orf19.9799 – Mitochondrial 54S ribosomal protein MRPL50 in Candida albicans

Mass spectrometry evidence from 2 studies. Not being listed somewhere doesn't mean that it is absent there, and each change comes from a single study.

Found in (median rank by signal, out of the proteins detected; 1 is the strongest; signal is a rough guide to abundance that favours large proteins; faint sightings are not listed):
cultured cells: rank 390 of 3300 (1 study)
bone marrow-derived macrophages (Mus musculus with Candida albicans): rank 2700 of 9300 (1 study)

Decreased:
Lee medium vs YNB minimal medium, in Candida albicans SC5314 cells: 2.4x (n=4)